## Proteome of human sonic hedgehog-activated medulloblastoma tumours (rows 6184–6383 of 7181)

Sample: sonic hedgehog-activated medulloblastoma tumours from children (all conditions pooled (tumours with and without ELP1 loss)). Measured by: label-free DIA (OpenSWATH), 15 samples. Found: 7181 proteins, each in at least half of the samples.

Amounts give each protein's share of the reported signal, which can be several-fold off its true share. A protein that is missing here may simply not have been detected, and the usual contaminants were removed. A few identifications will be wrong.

* HMGN4, High mobility group nucleosome-binding domain-containing protein 4  1.6 ppm
* OLFML1, Olfactomedin-like protein 1  1.6 ppm
* CBX4, E3 SUMO-protein ligase CBX4  1.6 ppm
* SAT2, Thialysine N-epsilon-acetyltransferase  1.6 ppm
* RFXAP, Regulatory factor X-associated protein  1.6 ppm
* FHIP1B, FHF complex subunit HOOK-interacting protein 1B  1.6 ppm
* SLC12A6, Solute carrier family 12 member 6  1.6 ppm
* RMI2, RecQ-mediated genome instability protein 2  1.6 ppm
* FAT1, Protocadherin Fat 1  1.6 ppm
* STAMBPL1, AMSH-like protease  1.6 ppm
* STK25, Serine/threonine-protein kinase 25  1.6 ppm
* CDYL, Chromodomain Y-like protein  1.6 ppm
* ZNRF1, E3 ubiquitin-protein ligase ZNRF1  1.6 ppm
* IFT56, Intraflagellar transport protein 56  1.6 ppm
* DHX33, ATP-dependent RNA helicase DHX33  1.6 ppm
* EOGT, EGF domain-specific O-linked N-acetylglucosamine transferase  1.6 ppm
* MED30, Mediator of RNA polymerase II transcription subunit 30  1.6 ppm
* RCBTB2, RCC1 and BTB domain-containing protein 2  1.6 ppm
* MANBA, Beta-mannosidase  1.6 ppm
* THG1L, Probable tRNA(His) guanylyltransferase  1.6 ppm
* LZTS1, Leucine zipper putative tumor suppressor 1  1.6 ppm
* RMDN2, Regulator of microtubule dynamics protein 2  1.6 ppm
* KCTD5, BTB/POZ domain-containing protein KCTD5  1.6 ppm
* TIMM17B, Mitochondrial import inner membrane translocase subunit Tim17-B  1.6 ppm
* SMOC1, SPARC-related modular calcium-binding protein 1  1.6 ppm
* CETN3, Centrin-3  1.6 ppm
* SPRYD7, SPRY domain-containing protein 7  1.6 ppm
* METAP1D, Methionine aminopeptidase 1D, mitochondrial  1.6 ppm
* RNF169, E3 ubiquitin-protein ligase RNF169  1.6 ppm
* PLXNA1, Plexin-A1  1.6 ppm
* CPB2, Carboxypeptidase B2  1.6 ppm
* DCUN1D4, DCN1-like protein 4  1.6 ppm
* CHAC2, Glutathione-specific gamma-glutamylcyclotransferase 2  1.6 ppm
* FAM221A, Protein FAM221A  1.6 ppm
* ZBTB8OS, Protein archease  1.6 ppm
* HS6ST1, Heparan-sulfate 6-O-sulfotransferase 1  1.6 ppm
* MSL2, E3 ubiquitin-protein ligase MSL2  1.6 ppm
* PIK3CB, Phosphatidylinositol 4,5-bisphosphate 3-kinase catalytic subunit beta isoform  1.6 ppm
* MIEF1, Mitochondrial ribosome and complex I assembly factor AltMIEF1  1.6 ppm
* OPA3, Optic atrophy 3 protein  1.6 ppm
* PRKAB2, 5'-AMP-activated protein kinase subunit beta-2  1.6 ppm
* SLC30A6, Zinc transporter 6  1.6 ppm
* ZBTB14, Zinc finger and BTB domain-containing protein 14  1.6 ppm
* TRIM47, E3 ubiquitin-protein ligase TRIM47  1.6 ppm
* ABL1, Tyrosine-protein kinase ABL1  1.6 ppm
* PLCG2, 1-phosphatidylinositol 4,5-bisphosphate phosphodiesterase gamma-2  1.6 ppm
* WRN, Bifunctional 3'-5' exonuclease/ATP-dependent helicase WRN  1.6 ppm
* ALCAM, CD166 antigen  1.6 ppm
* NFKBIA, NF-kappa-B inhibitor alpha  1.6 ppm
* TMEM63B, Mechanosensitive cation channel TMEM63B  1.5 ppm
* PAN3, PAN2-PAN3 deadenylation complex subunit PAN3  1.5 ppm
* RGS12, Regulator of G-protein signaling 12  1.5 ppm
* RAB28, Ras-related protein Rab-28  1.5 ppm
* KIF23, Kinesin-like protein KIF23  1.5 ppm
* SLC1A2, Excitatory amino acid transporter 2  1.5 ppm
* MICU1, Calcium uptake protein 1, mitochondrial  1.5 ppm
* GGCX, Vitamin K-dependent gamma-carboxylase  1.5 ppm
* UNC13C, Protein unc-13 homolog C  1.5 ppm
* PWWP3A, PWWP domain-containing DNA repair factor 3A  1.5 ppm
* ANKRD13D, Ankyrin repeat domain-containing protein 13D  1.5 ppm
* CYP2U1, Cytochrome P450 2U1  1.5 ppm
* MARK1, Serine/threonine-protein kinase MARK1  1.5 ppm
* KHDC4, KH homology domain-containing protein 4  1.5 ppm
* HAUS7, HAUS augmin-like complex subunit 7  1.5 ppm
* COMMD7, COMM domain-containing protein 7  1.5 ppm
* EPG5, Ectopic P granules protein 5 homolog  1.5 ppm
* DOCK2, Dedicator of cytokinesis protein 2  1.5 ppm
* ZNF22, Zinc finger protein 22  1.5 ppm
* LCMT2, tRNA wybutosine-synthesizing protein 4  1.5 ppm
* APLP1, Amyloid beta precursor like protein 1  1.5 ppm
* CA4, Carbonic anhydrase 4  1.5 ppm
* BLOC1S3, Biogenesis of lysosome-related organelles complex 1 subunit 3  1.5 ppm
* SLC35F6, Solute carrier family 35 member F6  1.5 ppm
* WDR59, GATOR2 complex protein WDR59  1.5 ppm
* ZNFX1, NFX1-type zinc finger-containing protein 1  1.5 ppm
* ZFP36L1, mRNA decay activator protein ZFP36L1  1.5 ppm
* DYNC2I2, Cytoplasmic dynein 2 intermediate chain 2  1.5 ppm
* GRPEL2, GrpE protein homolog 2, mitochondrial  1.5 ppm
* CPNE8, Copine-8  1.5 ppm
* TRIM65, E3 ubiquitin-protein ligase TRIM65  1.5 ppm
* LTV1, Protein LTV1 homolog  1.5 ppm
* ADAM15, Disintegrin and metalloproteinase domain-containing protein 15  1.5 ppm
* UNC93B1, Protein unc-93 homolog B1  1.5 ppm
* WDR76, WD repeat-containing protein 76  1.5 ppm
* KHNYN, Protein KHNYN  1.5 ppm
* MPPED2, Metallophosphoesterase MPPED2  1.5 ppm
* GUCY1B1, Guanylate cyclase soluble subunit beta-1  1.5 ppm
* SLC25A29, Mitochondrial basic amino acids transporter  1.5 ppm
* PIBF1, Progesterone-induced-blocking factor 1  1.5 ppm
* MINK1, Misshapen-like kinase 1  1.5 ppm
* GTPBP10, GTP-binding protein 10  1.5 ppm
* ARID4A, AT-rich interactive domain-containing protein 4A  1.4 ppm
* ABCB8, Mitochondrial potassium channel ATP-binding subunit  1.4 ppm
* CCNT2, Cyclin-T2  1.4 ppm
* EPHB3, Ephrin type-B receptor 3  1.4 ppm
* PPFIA4, Liprin-alpha-4  1.4 ppm
* MINDY1, Ubiquitin carboxyl-terminal hydrolase MINDY-1  1.4 ppm
* INO80, Chromatin-remodeling ATPase INO80  1.4 ppm
* ENPP1, Ectonucleotide pyrophosphatase/phosphodiesterase family member 1  1.4 ppm
* CTSH, Pro-cathepsin H  1.4 ppm
* F9, Coagulation factor IX  1.4 ppm
* ZBTB10, Zinc finger and BTB domain-containing protein 10  1.4 ppm
* HEMK2, Methyltransferase HEMK2  1.4 ppm
* EVI5L, EVI5-like protein  1.4 ppm
* MOB2, MOB kinase activator 2  1.4 ppm
* SELENOP, Selenoprotein P  1.4 ppm
* IFIT1, Antiviral innate immune response effector IFIT1  1.4 ppm
* SP2, Transcription factor Sp2  1.4 ppm
* RALGAPA2, Ral GTPase-activating protein subunit alpha-2  1.4 ppm
* INPP5B, Type II inositol 1,4,5-trisphosphate 5-phosphatase  1.4 ppm
* TANGO2, Transport and Golgi organization protein 2 homolog  1.4 ppm
* WWP2, NEDD4-like E3 ubiquitin-protein ligase WWP2  1.4 ppm
* FBXW9, F-box/WD repeat-containing protein 9  1.4 ppm
* TRIAP1, TP53-regulated inhibitor of apoptosis 1  1.4 ppm
* TBC1D7, TBC1 domain family member 7  1.4 ppm
* ERCC1, DNA excision repair protein ERCC-1  1.4 ppm
* RBL2, Retinoblastoma-like protein 2  1.4 ppm
* RAVER2, Ribonucleoprotein PTB-binding 2  1.4 ppm
* PLEKHF2, Pleckstrin homology domain-containing family F member 2  1.4 ppm
* ITPR2, Inositol 1,4,5-trisphosphate-gated calcium channel ITPR2  1.4 ppm
* MT3, Metallothionein-3  1.4 ppm
* CXCR4, C-X-C chemokine receptor type 4  1.4 ppm
* CGREF1, Cell growth regulator with EF hand domain protein 1  1.4 ppm
* LTBP3, Latent-transforming growth factor beta-binding protein 3  1.4 ppm
* LRRC1, Leucine-rich repeat-containing protein 1  1.4 ppm
* AADAT, Kynurenine/alpha-aminoadipate aminotransferase, mitochondrial  1.4 ppm
* TMPPE, Transmembrane protein with metallophosphoesterase domain  1.4 ppm
* GEMIN8, Gem-associated protein 8  1.4 ppm
* MCOLN1, Mucolipin-1  1.4 ppm
* C1orf174, UPF0688 protein C1orf174  1.4 ppm
* HPS5, BLOC-2 complex member HPS5  1.4 ppm
* GDPGP1, GDP-D-glucose phosphorylase 1  1.4 ppm
* ZNF280D, Zinc finger protein 280D  1.4 ppm
* ZBTB42, Zinc finger and BTB domain-containing protein 42  1.4 ppm
* GABARAP, Gamma-aminobutyric acid receptor-associated protein  1.4 ppm
* CTSF, Cathepsin F  1.4 ppm
* GRAMD1A, Protein Aster-A  1.4 ppm
* BNIP2, BCL2/adenovirus E1B 19 kDa protein-interacting protein 2  1.4 ppm
* TBC1D22A, TBC1 domain family member 22A  1.4 ppm
* SMG6, Telomerase-binding protein EST1A  1.4 ppm
* FIZ1, Flt3-interacting zinc finger protein 1  1.4 ppm
* PRR14L, Protein PRR14L  1.4 ppm
* SGCE, Epsilon-sarcoglycan  1.4 ppm
* ANKZF1, tRNA endonuclease ANKZF1  1.4 ppm
* KDM6A, Lysine-specific demethylase 6A  1.4 ppm
* RTL8B, Retrotransposon Gag-like protein 8B  1.4 ppm
* CDKAL1, Threonylcarbamoyladenosine tRNA methylthiotransferase  1.4 ppm
* MRTFA, Myocardin-related transcription factor A  1.4 ppm
* MACO1, Macoilin  1.4 ppm
* DCUN1D3, DCN1-like protein 3  1.4 ppm
* R3HDM2, R3H domain-containing protein 2  1.4 ppm
* TMEM258, Dolichyl-diphosphooligosaccharide--protein glycosyltransferase subunit TMEM258  1.3 ppm
* COL5A3, Collagen alpha-3(V) chain  1.3 ppm
* CDC123, Translation initiation factor eIF2 assembly protein  1.3 ppm
* STK3, Serine/threonine-protein kinase 3  1.3 ppm
* ECE1, Endothelin-converting enzyme 1  1.3 ppm
* UIMC1, BRCA1-A complex subunit RAP80  1.3 ppm
* NCOA2, Nuclear receptor coactivator 2  1.3 ppm
* CD302, CD302 antigen  1.3 ppm
* WLS, Protein wntless homolog  1.3 ppm
* KIF13A, Kinesin-like protein KIF13A  1.3 ppm
* SHPRH, E3 ubiquitin-protein ligase SHPRH  1.3 ppm
* MAMDC2, MAM domain-containing protein 2  1.3 ppm
* BTRC, F-box/WD repeat-containing protein 1A  1.3 ppm
* MAGED1, Melanoma-associated antigen D1  1.3 ppm
* NEMP1, Nuclear envelope integral membrane protein 1  1.3 ppm
* DMTN, Dematin  1.3 ppm
* NAA11, N-alpha-acetyltransferase 11  1.3 ppm
* FYTTD1, UAP56-interacting factor  1.3 ppm
* TGS1, Trimethylguanosine synthase  1.3 ppm
* SDC2, Syndecan-2  1.3 ppm
* HOMER1, Homer protein homolog 1  1.3 ppm
* MID1, E3 ubiquitin-protein ligase Midline-1  1.3 ppm
* MARS2, Methionine--tRNA ligase, mitochondrial  1.3 ppm
* GRIA4, Glutamate receptor 4  1.3 ppm
* THBS2, Thrombospondin-2  1.3 ppm
* BICRA, BRD4-interacting chromatin-remodeling complex-associated protein  1.3 ppm
* TMEM70, Transmembrane protein 70, mitochondrial  1.3 ppm
* SPOCK2, Testican-2  1.3 ppm
* GSTCD, Glutathione S-transferase C-terminal domain-containing protein  1.3 ppm
* QSOX1, Sulfhydryl oxidase 1  1.3 ppm
* TSEN54, tRNA-splicing endonuclease subunit Sen54  1.3 ppm
* RPUSD3, Mitochondrial mRNA pseudouridine synthase RPUSD3  1.3 ppm
* MYO1F, Unconventional myosin-If  1.3 ppm
* DDX10, Probable ATP-dependent RNA helicase DDX10  1.3 ppm
* CEP120, Centrosomal protein of 120 kDa  1.3 ppm
* SLC35E2B, Solute carrier family 35 member E2B  1.3 ppm
* CALHM5, Calcium homeostasis modulator protein 5  1.3 ppm
* FAM234A, Protein FAM234A  1.3 ppm
* PPP2R2C, Serine/threonine-protein phosphatase 2A 55 kDa regulatory subunit B gamma isoform  1.3 ppm
* CHML, Rab proteins geranylgeranyltransferase component A 2  1.3 ppm
* NOTCH2, Neurogenic locus notch homolog protein 2  1.3 ppm
* FOXRED2, FAD-dependent oxidoreductase domain-containing protein 2  1.3 ppm
* USP28, Ubiquitin carboxyl-terminal hydrolase 28  1.3 ppm
* HTATIP2, Protein HTATIP2  1.3 ppm
* MTM1, Myotubularin  1.3 ppm
* ZNF3, Zinc finger protein 3  1.3 ppm
* TAF8, Transcription initiation factor TFIID subunit 8  1.3 ppm
* GOLGA7, Golgin subfamily A member 7  1.3 ppm
* RAD54L2, Helicase ARIP4  1.3 ppm